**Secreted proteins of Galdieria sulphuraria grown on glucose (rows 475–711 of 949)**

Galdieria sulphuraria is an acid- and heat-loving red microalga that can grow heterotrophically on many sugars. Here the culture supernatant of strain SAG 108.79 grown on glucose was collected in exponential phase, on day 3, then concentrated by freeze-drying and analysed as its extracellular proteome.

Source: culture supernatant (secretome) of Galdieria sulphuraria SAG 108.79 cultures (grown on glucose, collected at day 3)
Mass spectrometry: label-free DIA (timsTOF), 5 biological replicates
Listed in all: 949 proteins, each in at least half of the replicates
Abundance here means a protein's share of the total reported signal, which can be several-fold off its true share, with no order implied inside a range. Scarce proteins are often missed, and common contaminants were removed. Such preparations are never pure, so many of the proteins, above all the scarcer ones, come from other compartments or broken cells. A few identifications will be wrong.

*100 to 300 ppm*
apcE – Phycobiliprotein ApcE
atp4 – ATP synthase F1F0 subunit B
Gasu_00460 – DNAJ heat shock family protein
Gasu_01160 – alanine--glyoxylate transaminase
Gasu_01310 – type II protein arginine methyltransferase
Gasu_01930 – leucine--tRNA ligase
Gasu_02810 – Ubiquilin
Gasu_04150 – Beta-amylase
Gasu_04730 – 60S ribosomal protein L30e
Gasu_05530 – Ammonium transporter
Gasu_06010 – Ribonuclease
Gasu_07240 – Proteasome subunit beta
Gasu_07520 – Vesicle-associated membrane protein-associated protein A
Gasu_08440 – persulfide dioxygenase
Gasu_08470 – Isochorismatase hydrolase
Gasu_08680 – MRPL25 domain-containing protein
Gasu_08750 – Soluble NSF attachment protein
Gasu_09400 – Heme binding protein
Gasu_10050 – Serine/threonine protein kinase
Gasu_11820 – ribose-phosphate diphosphokinase
Gasu_12320 – Peptidyl-prolyl cis-trans isomerase
Gasu_12360 – Tubulin binding protein
Gasu_13250 – ATP synthase subunit gamma, mitochondrial
Gasu_15880 – Proteasome subunit alpha type
Gasu_17810 – WW domain-containing protein
Gasu_19450 – t-SNARE coiled-coil homology domain-containing protein
Gasu_20400 – Nuclear speckle splicing regulatory protein 1 N-terminal domain-containing protein
Gasu_21920 – UMP-CMP kinase
Gasu_22460 – Histidinol dehydrogenase
Gasu_23060 – Uncharacterized protein
Gasu_23210 – 2-oxoglutarate dehydrogenase, mitochondrial
Gasu_23460 – Mitochondrial protein translocase, MPT family isoform 1
Gasu_24070 – Malic enzyme
Gasu_24380 – Pre-mRNA-processing factor 8
Gasu_24810 – 3-methylcrotonoyl-CoA carboxylase alpha subunit
Gasu_24880 – RNA-binding protein
Gasu_25860 – ferredoxin--NADP(+) reductase
Gasu_26840 – Glycerate dehydrogenase/ poly(U) binding protein
Gasu_27750 – Translation initiation factor eIF-2 beta subunit
Gasu_28020 – T-complex protein 1 subunit eta
Gasu_28610 – Nucleoid-associated protein
Gasu_28640 – Sm protein F
Gasu_29750 – Citrate synthase
Gasu_32100 – Ribonucleotide reductase small subunit
Gasu_32340 – Acyl-coenzyme A thioesterase THEM4
Gasu_32650 – Folylpolyglutamate synthase
Gasu_34010 – RNA helicase
Gasu_34210 – ADP/ATP translocase
Gasu_37130 – Eukaryotic translation initiation factor 4C
Gasu_37170 – MARVEL domain-containing protein
Gasu_37310 – Glutamate 5-kinase isoform 2
Gasu_37490 – AAA-type ATPase
Gasu_37950 – Multifunctional fusion protein
Gasu_38210 – non-specific serine/threonine protein kinase
Gasu_40800 – L-iditol 2-dehydrogenase
Gasu_40810 – GRAM domain-containing protein
Gasu_41040 – Fumarylacetoacetase
Gasu_42920 – E1 ubiquitin-activating enzyme
Gasu_43430 – Uridine 5'-monophosphate synthase
Gasu_43520 – D-lactate dehydrogenase
Gasu_44440 – 40S ribosomal protein S5e
Gasu_44900 – glutathione transferase
Gasu_44990 – RNA helicase
Gasu_47410 – AAA-type ATPase
Gasu_48510 – Hexosyltransferase
Gasu_50700 – Translation initiation factor eIF-3 subunit 5
Gasu_50860 – non-specific serine/threonine protein kinase
Gasu_51770 – cysteine desulfurase
Gasu_52260 – Nuclear transcription factor Y, gamma
Gasu_52360 – Carboxymethylenebutenolidase
Gasu_55280 – Uncharacterized protein
Gasu_55770 – mitochondrial processing peptidase
Gasu_56540 – Microtubule associated protein (Ase1), putative
Gasu_57440 – Borealin N-terminal domain-containing protein
Gasu_57480 – NADH dehydrogenase (Ubiquinone) Fe-S protein 3
Gasu_57610 – Aminomethyltransferase
Gasu_58210 – Acyl-Coenzyme A thioesterase, mitochondrial
Gasu_58430 – Inosine-5'-monophosphate dehydrogenase
Gasu_59360 – F-type H+-transporting ATPase subunit epsilon
Gasu_60660 – 5-oxopent-3-end-1,2,5-tricarboxylate decarboxylase
Gasu_61420 – 60S ribosomal protein L18a
Gasu_65340 – Amino acid permease, APC family
lhcr4 – Light-harvesting protein
psaD – Photosystem I reaction center subunit II
rpl14 – Ribosomal protein L14

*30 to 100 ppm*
Gasu_00100 – Small nuclear ribonucleoprotein Sm D2
Gasu_00620 – fumarate hydratase
Gasu_01430 – Rab family, other
Gasu_01560 – Peptidyl-prolyl cis-trans isomerase
Gasu_01630 – Prephenate dehydrogenase family protein
Gasu_01800 – sphingomyelin phosphodiesterase
Gasu_02640 – GOLD domain-containing protein
Gasu_02920 – Uncharacterized protein
Gasu_03040 – Hydroxymethylglutaryl-CoA synthase
Gasu_03190 – Ubiquitin thioesterase OTU
Gasu_03710 – Branched-chain amino acid aminotransferase
Gasu_03770 – dolichyl-phosphate beta-glucosyltransferase
Gasu_04100 – Glucose-6-phosphate 1-dehydrogenase
Gasu_05450 – ATP-dependent Clp protease proteolytic subunit
Gasu_05610 – IMP dehydrogenase
Gasu_05720 – thermospermine synthase
Gasu_05760 – Molybdopterin biosynthesis protein MoeA
Gasu_05830 – Isoamylase
Gasu_06100 – Superoxide dismutase
Gasu_06380 – Uncharacterized protein
Gasu_06450 – Prohibitin
Gasu_06640 – Glucoamylase
Gasu_06820 – Electron transfer flavoprotein subunit beta
Gasu_07170 – 30S ribosomal protein S11 (Plastid)
Gasu_07590 – Sarcosine dimethylglycine methyltransferase
Gasu_07680 – DNA replication licensing factor MCM4
Gasu_07860 – Uncharacterized protein
Gasu_08490 – sulfate adenylyltransferase
Gasu_09360 – Galactokinase
Gasu_09510 – Thioredoxin domain-containing protein
Gasu_09640 – Transducin family protein / WD-40 repeat family protein
Gasu_09970 – Peptidase M20
Gasu_10100 – ADP-ribosylation factor isoform 1
Gasu_10370 – Probable ATP-dependent transporter ycf16
Gasu_11340 – catalase
Gasu_11780 – Uncharacterized protein
Gasu_12440 – 2-hydroxyacyl-CoA lyase
Gasu_13120 – Succinate dehydrogenase [ubiquinone] flavoprotein subunit, mitochondrial
Gasu_13540 – ATP citrate synthase
Gasu_13570 – non-specific serine/threonine protein kinase
Gasu_13820 – 26S proteasome regulatory subunit N1 isoform 2
Gasu_14450 – Pyruvate dehydrogenase E1 component subunit beta
Gasu_15360 – Peroxisomal membrane MPV17/PMP22-like protein isoform 1
Gasu_15600 – Actin
Gasu_15940 – Acetyl-coenzyme A synthetase
Gasu_15950 – DNA damage-binding protein 1 isoform 2
Gasu_16220 – Eukaryotic translation initiation factor 3 subunit D
Gasu_17700 – Cytochrome b5
Gasu_17870 – 60S acidic ribosomal protein P0
Gasu_18180 – AP complex subunit beta
Gasu_18280 – glutamate--tRNA ligase
Gasu_18330 – Transducin family protein / WD-40 repeat family protein
Gasu_18680 – 40S ribosomal protein S15A
Gasu_18860 – Aldo/keto reductase
Gasu_19040 – Proteasome subunit beta
Gasu_20130 – Citrate synthase
Gasu_20870 – Multifunctional methyltransferase subunit TRM112-like protein
Gasu_21070 – Cystathionine beta-synthase
Gasu_21120 – Cell division protein FtsZ
Gasu_21470 – DUF885 domain-containing protein
Gasu_21550 – Serine/threonine protein kinase
Gasu_21730 – 3-hydroxyisobutyryl-CoA hydrolase
Gasu_21750 – Proteasome subunit alpha type
Gasu_22040 – Phospho-2-dehydro-3-deoxyheptonate aldolase
Gasu_22100 – Profilin
Gasu_22170 – Uncharacterized protein
Gasu_22380 – phenylalanine--tRNA ligase
Gasu_22430 – Tubulin gamma chain
Gasu_23250 – Glycine cleavage system H protein
Gasu_23260 – Glutathione synthetase
Gasu_23300 – AAA-type ATPase
Gasu_24520 – Electron transfer flavoprotein subunit alpha
Gasu_25320 – Large ribosomal subunit protein uL23m
Gasu_25360 – Metaxin 2-like protein
Gasu_25430 – Glutathione S-transferase
Gasu_25870 – Uncharacterized protein
Gasu_26320 – Alpha-1,4 glucan phosphorylase
Gasu_26380 – Acetyl-CoA C-acetyltransferase
Gasu_26390 – 26S proteasome regulatory subunit N11
Gasu_27240 – 5-oxopent-3-ene-1,2,5-tricarboxylate decarboxylase
Gasu_28730 – V-type H+-transporting ATPase subunit e
Gasu_28790 – LIM zinc-binding domain-containing protein
Gasu_28800 – Trafficking protein particle complex subunit
Gasu_29450 – RNA-binding protein
Gasu_29680 – Acylamino-acid-releasing enzyme
Gasu_30370 – Phosphatase
Gasu_30560 – inositol-3-phosphate synthase
Gasu_31120 – 60S acidic ribosomal protein P2
Gasu_31420 – asparagine synthase (glutamine-hydrolyzing)
Gasu_31800 – Aspartate aminotransferase
Gasu_32790 – Epidermal growth factor receptor substrate 15
Gasu_33590 – 6-phosphofructokinase
Gasu_33600 – GTP-binding protein
Gasu_34350 – enoyl-[acyl-carrier-protein] reductase
Gasu_35500 – VHS domain-containing protein
Gasu_35960 – Sm domain-containing protein
Gasu_36620 – Eukaryotic peptide chain release factor subunit 1
Gasu_37740 – Small GTP-binding protein of Ras family
Gasu_37850 – Uncharacterized protein
Gasu_37930 – Ubiquitin family protein
Gasu_38680 – BZIP domain-containing protein
Gasu_38940 – Isovaleryl-CoA dehydrogenase, mitochondrial
Gasu_39010 – TdcF protein
Gasu_39430 – Methyltransferase type 12 domain-containing protein
Gasu_39540 – Large ribosomal subunit protein uL11m
Gasu_40830 – CHCH domain-containing protein
Gasu_41230 – GrpE protein homolog
Gasu_42070 – pyruvate, water dikinase
Gasu_42440 – Alcohol dehydrogenase (Zinc-containing)
Gasu_42600 – MFS transporter, SP family, sugar:H+ symporter
Gasu_43360 – Serine/threonine-protein kinase PLK
Gasu_43370 – RNA-binding protein
Gasu_43610 – Protein transporter
Gasu_44010 – Methylmalonyl-CoA epimerase, mitochondrial
Gasu_45280 – Trp repressor binding protein
Gasu_45430 – BAR domain-containing protein
Gasu_45570 – alcohol dehydrogenase
Gasu_45810 – Chloroplast 3-oxoacyl-[acyl-carrier protein] reductase orecursor
Gasu_46450 – UDP-glucuronate decarboxylase
Gasu_46560 – COP-coated vesicle membrane protein p24
Gasu_47460 – Probable ATP-dependent transporter ycf16
Gasu_48810 – Isocitrate dehydrogenase (NAD+)
Gasu_49310 – Phosphoribosyltransferase
Gasu_49370 – NAD(P)-binding domain-containing protein
Gasu_49500 – Mitochondrial ribosomal protein L19
Gasu_50390 – RNA-binding protein 8A isoform 2
Gasu_50430 – Uncharacterized protein
Gasu_51000 – 30S ribosomal protein S18 family
Gasu_51560 – GMP synthase [glutamine-hydrolyzing]
Gasu_52670 – VWFA domain-containing protein
Gasu_53790 – Alcohol dehydrogenase (NADP+)
Gasu_53920 – Oxysterol-binding protein-like protein
Gasu_54250 – NADPH2 dehydrogenase-like protein
Gasu_55490 – Adenylosuccinate synthetase
Gasu_56440 – Pirin-related protein
Gasu_56530 – Clathrin assembly protein AP179
Gasu_56550 – Leucine-rich repeat family protein
Gasu_57970 – Alcohol dehydrogenase
Gasu_58030 – AAA-type ATPase
Gasu_58110 – U1 small nuclear ribonucleoprotein 70kDa
Gasu_58890 – PPPDE domain-containing protein
Gasu_59210 – CCT-beta
Gasu_59240 – Eukaryotic translation initiation factor SUI1 family protein
Gasu_60230 – 5' nucleotidase family protein
Gasu_60720 – 5-hydroxyisourate hydrolase
Gasu_60930 – Replication protein A subunit
Gasu_61510 – Hydrolase
PMM – Phosphomannomutase
psaC – Photosystem I iron-sulfur center
rpl28 – Large ribosomal subunit protein bL28c
rps16 – Small ribosomal subunit protein bS16c
rps7 – Ribosomal protein S7